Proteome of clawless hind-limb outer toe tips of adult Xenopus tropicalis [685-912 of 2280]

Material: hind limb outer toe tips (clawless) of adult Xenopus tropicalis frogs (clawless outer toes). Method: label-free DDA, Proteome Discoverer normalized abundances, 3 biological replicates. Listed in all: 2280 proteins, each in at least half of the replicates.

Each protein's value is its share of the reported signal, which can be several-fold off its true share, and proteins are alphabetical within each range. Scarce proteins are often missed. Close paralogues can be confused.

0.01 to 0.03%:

| gene name | name |
| --- | --- |
| A0A6I8RJ02 | Apolipoprotein C2 |
| A0A803JLS2 | NSFL1 cofactor p47 |
| acat2 | Acetyl-CoA acetyltransferase 2 |
| adh5 | S-(hydroxymethyl)glutathione dehydrogenase |
| aebp1 | AE binding protein 1 |
| ahnak | neuroblast differentiation-associated protein AHNAK isoform X7 |
| aifm1 | Apoptosis-inducing factor, mitochondria-associated 1 |
| alpl | Alkaline phosphatase |
| amt | Aminomethyltransferase |
| angptl7 | Angiopoietin like 7 |
| ank3 | ankyrin-3 isoform X13 |
| arpc3 | Actin-related protein 2/3 complex subunit 3 |
| atp5pb | ATP synthase subunit b |
| atp6v1a | H(+)-transporting two-sector ATPase |
| atp6v1b2 | Vacuolar proton pump subunit B |
| blmh | Bleomycin hydrolase |
| blvrb | Biliverdin reductase B |
| c4a | C4a protein |
| calu | Calumenin |
| capns2 | Calpain small subunit 1 |
| capza1 | F-actin-capping protein subunit alpha |
| cd63 | Tetraspanin |
| cdh3 | Cadherin 3 |
| clip1 | Proliferating cell nuclear antigen |
| cnn2 | Calponin |
| col5a2 | Collagen, type V, alpha 2 |
| copb2 | Coatomer subunit beta' |
| copg1 | Coatomer subunit gamma |
| cpe | Carboxypeptidase E |
| crk | V-crk avian sarcoma virus CT10 oncogene homolog |
| cttn | Cortactin |
| ddah1 | dimethylargininase |
| ddah2 | dimethylargininase |
| des.1 | Desmin |
| dlst | Dihydrolipoyllysine-residue succinyltransferase component of 2-oxoglutarate dehydrogenase complex, mitochondrial |
| dst | dystonin isoform X29 |
| eif3b | Eukaryotic translation initiation factor 3 subunit B |
| EIF3C | Eukaryotic translation initiation factor 3 subunit C |
| eif4b | Eukaryotic translation initiation factor 4B |
| eloc | Elongin-C |
| epb41 | Protein 4.1 |
| epb41l2 | band 4.1-like protein 2 isoform X5 |
| ephx2 | Epoxide hydrolase 2, cytoplasmic |
| erlin2 | Erlin |
| etfb | Electron transfer flavoprotein subunit beta |
| ezr | Ezrin |
| F7DGA6 | Peptidase S1 domain-containing protein |
| fap | Dipeptidyl-peptidase 4 |
| fbl | Fibrillarin |
| fkbp2 | peptidylprolyl isomerase |
| flnc | filamin-C isoform X3 |
| flot2 | Flotillin |
| g3bp1 | GTPase activating protein (SH3 domain) binding protein 1 |
| gale | UDP-glucose 4-epimerase |
| gby | cytoglobin |
| gmfb | Glia maturation factor |
| gnpda1 | Glucosamine-6-phosphate isomerase |
| gstp1 | Glutathione S-transferase |
| gyg1 | Glycogenin |
| hdac2 | Histone deacetylase |
| hdgf | Heparin binding growth factor |
| hebp1 | Heme-binding protein 1 |
| hexb | Beta-hexosaminidase |
| hnrnpc | heterogeneous nuclear ribonucleoproteins C1/C2 isoform X2 |
| hnrnpk | Heterogeneous nuclear ribonucleoprotein K |
| hnrnpu | Heterogeneous nuclear ribonucleoprotein U (scaffold attachment factor A) |
| hprt1 | Hypoxanthine phosphoribosyltransferase |
| hsdl2 | Hydroxysteroid dehydrogenase-like protein 2 |
| hspa1a | Heat shock protein family A (Hsp70) member 1A |
| hspe1 | 10 kDa heat shock protein, mitochondrial |
| immt | MICOS complex subunit MIC60 |
| impdh2 | Inosine-5'-monophosphate dehydrogenase |
| kars1 | Lysine--tRNA ligase |
| kif5b | Kinesin-like protein |
| krt80 | Keratin 80 |
| lama4 | Laminin subunit alpha 4 |
| LOC100135405 | Catechol O-methyltransferase |
| LOC100145804 | glutamine--tRNA ligase |
| LOC100488471 | Protein-glutamine gamma-glutamyltransferase 4 |
| LOC100497910 | Thioredoxin |
| LOC101730581 | calpain-8 |
| LOC101732829 | Serotriflin |
| LOC101734287 | Uncharacterized LOC101734287 |
| LOC108648789 | Prostasin |
| LOC116407754 | Xenoxin-1 |
| lta4h | Leukotriene A4 hydrolase |
| ltbp4 | Latent-transforming growth factor beta-binding protein 4 |
| map2k1 | Mitogen-activated protein kinase kinase 1 |
| MGC89163 | Clusterin |
| mgc89178 | Mgc89178 protein |
| mtap | S-methyl-5'-thioadenosine phosphorylase |
| mtpn | Myotrophin |
| myef2 | Myelin expression factor 2 |
| myh10 | Myosin, heavy chain 10, non-muscle |
| myl9 | LOC100124811 protein |
| nif | Low molecular weight Neuronal intermediate filament |
| nt5c1a | 5'-nucleotidase, cytosolic IA |
| ola1 | Obg-like ATPase 1 |
| olfml3 | Olfactomedin-like protein 3 |
| omd | Osteomodulin |
| P84383 | Antimicrobial peptide 3 |
| P84384 | Antimicrobial peptide 4 |
| pafah1b2 | platelet-activating factor acetylhydrolase IB subunit beta isoform X2 |
| paics.1 | Uncharacterized protein paics.1 isoform X3 |
| pcmt1 | Protein-L-isoaspartate O-methyltransferase |
| pdcd6 | Programmed cell death 6 |
| pdia4 | Protein disulfide-isomerase A4 |
| pebp1.1 | phosphatidylethanolamine-binding protein 1 |
| pebp1.2 | Phosphatidylethanolamine-binding protein 1, gene 2 |
| pepd | Peptidase D |
| pgls | 6-phosphogluconolactonase |
| pgm5 | Phosphoglucomutase 5 |
| pkm | Pyruvate kinase |
| ppp3ca | Serine/threonine-protein phosphatase |
| ppp3r1 | Protein phospatase 3 regulatory subunit B alpha isoform type 1 |
| prkar2a | Protein kinase, cAMP-dependent, regulatory subunit type II alpha |
| psmb2 | Proteasome subunit beta |
| psmb4 | Proteasome subunit beta |
| psmb6 | Proteasome subunit beta |
| psme1 | Proteasome (Prosome macropain) activator subunit 1 (Pa28 alpha) |
| purb | Purine-rich element-binding protein B |
| rab11a | RAB11A, member RAS oncogene family |
| rab14 | Ras-related protein Rab-14 |
| rab2a | RAB2A, member RAS oncogene family |
| rbbp7 | Histone-binding protein RBBP7 |
| rdd3 | chymotrypsin inhibitor-like |
| rida | 2-iminobutanoate/2-iminopropanoate deaminase |
| rpl13 | 60S ribosomal protein L13 |
| rpl17 | 60S ribosomal protein L17 |
| rpl24 | 60S ribosomal protein L24 |
| rpl28 | 60S ribosomal protein L28 |
| rpl35 | 60S ribosomal protein L35 |
| rpl35a | 60S ribosomal protein L35a |
| rpl36 | Large ribosomal subunit protein eL36 |
| rps26 | 40S ribosomal protein S26 |
| rps27 | 40S ribosomal protein S27 |
| rtcb | RNA-splicing ligase RtcB homolog |
| rtn3 | Reticulon-3 |
| rtn4 | Reticulon |
| s100a13 | S100 calcium binding protein A13 |
| sdha | Succinate dehydrogenase [ubiquinone] flavoprotein subunit, mitochondrial |
| sephs1 | selenide, water dikinase |
| septin10 | Septin |
| septin7 | Septin |
| septin9 | Septin 9 |
| serpinb1 | Leukocyte elastase inhibitor |
| sfxn3 | Sidoreflexin |
| sncg | Gamma-synuclein |
| sqor | Hypothetical LOC548362 |
| srsf1 | Serine/arginine-rich splicing factor 1 |
| srsf3 | serine/arginine-rich splicing factor 3 isoform X3 |
| st13 | ST13, Hsp70-interacting protein |
| stip1 | Stress-induced-phosphoprotein 1 |
| sucla2 | Succinate--CoA ligase |
| tgm2 | Transglutaminase 2 |
| tgm3l.1 | Transglutaminase 3-like, gene 1 |
| tgm3l.2 | Transglutaminase 3 like, gene 2 |
| tgm5 | Transglutaminase 5 |
| thop1 | Thimet oligopeptidase 1 |
| timm13 | Mitochondrial import inner membrane translocase subunit |
| tmsb4x | Thymosin beta |
| tpr | Nucleoprotein TPR |
| tyrp1 | 5,6-dihydroxyindole-2-carboxylic acid oxidase isoform X1 |
| u2af2 | Splicing factor U2AF subunit |
| uchl3 | Ubiquitin carboxyl-terminal hydrolase |
| uqcrfs1 | Cytochrome b-c1 complex subunit Rieske, mitochondrial |
| vps35 | Vacuolar protein sorting-associated protein 35 |
| XB5871767 | Provisional ortholog of glutamine amidotransferase-like class 1 domain-containing 3B |
| XB5961763 | LOC100170428 protein |
| XENTR_v90027139mg | Cytochrome b5 heme-binding domain-containing protein |
| XENTR_v90027448mg | Phosphoinositide phospholipase C |
| XENTR_v90028266mg | 60S ribosomal protein L13a |
| XENTR_v90028713mg | Collagen alpha-3(IX) chain |

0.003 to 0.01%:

| gene name | name |
| --- | --- |
| acly | ATP-citrate synthase |
| aldh1l2 | 10-formyltetrahydrofolate dehydrogenase |
| ank1 | ankyrin-1 isoform X3 |
| arl6ip5 | PRA1 family protein |
| atp5f1d | ATP synthase F1 subunit delta |
| avil | Advillin |
| bckdhb | Branched chain keto acid dehydrogenase E1, beta polypeptide |
| cav2 | Caveolin |
| cfb | Complement factor B |
| cfl1 | Cofilin-1 |
| cox6a1 | Cytochrome c oxidase subunit |
| ctsa | Carboxypeptidase |
| ddb1 | DNA damage-binding protein 1 |
| dync1i2 | cytoplasmic dynein 1 intermediate chain 2 isoform X2 |
| eif3k | Eukaryotic translation initiation factor 3 subunit K |
| eif3m | Eukaryotic translation initiation factor 3 subunit M |
| eif4h | Eukaryotic translation initiation factor 4H |
| eif5 | Eukaryotic translation initiation factor 5 |
| erh | Enhancer of rudimentary homolog |
| fbln1 | Fibulin-1 |
| gart | Trifunctional purine biosynthetic protein adenosine-3 |
| gnmt | Glycine N-methyltransferase |
| grk5 | G protein-coupled receptor kinase 5 |
| gspt1 | eukaryotic peptide chain release factor GTP-binding subunit ERF3A |
| gsto2 | Glutathione S-transferase omega |
| hadh | Hydroxyacyl-CoA dehydrogenase |
| hmgb3 | High mobility group box 3 |
| hnrnpa1 | Helix-destabilizing protein |
| krt18 | Keratin, type I cytoskeletal 18 |
| letm1 | Mitochondrial proton/calcium exchanger protein |
| lgalsl | Galectin-related protein |
| LOC100494678 | arachidonate 15-lipoxygenase B |
| LOC100498622 | Sex hormone-binding globulin |
| LOC116409670 | fibulin-1-like |
| lox | Lysyl oxidase homolog |
| mapre1 | Microtubule-associated protein RP/EB family member 1 |
| mgc89221 | MGC89221 protein |
| ndufv2 | NADH dehydrogenase [ubiquinone] flavoprotein 2, mitochondrial |
| pcsk1 | Neuroendocrine convertase 1 |
| pdlim5 | PDZ and LIM domain 5 |
| pfn2 | Profilin |
| pgm1 | Phosphoglucomutase-1 |
| pgm2 | Phosphoglucomutase-2 |
| pir | Pirin |
| pla2g4d | Phospholipase A2 |
| prep | Prolyl endopeptidase |
| rab11b.1 | RAB11B, member RAS oncogene family |
| scgn | Secretagogin |
| sec23b | Protein transport protein SEC23 |
| serpinf1 | Serpin peptidase inhibitor, clade F (alpha-2 antiplasmin, pigment epithelium-derived factor), member 1 |
| srsf2 | Serine/arginine-rich splicing factor 2 |
| tmed10 | Transmembrane emp24-like-trafficking protein 10 (yeast) |
| tst | Tst protein |
| XENTR_v90027194mg | Dynamin-1-like protein |
| XENTR_v90030841mg | EF-hand domain-containing protein |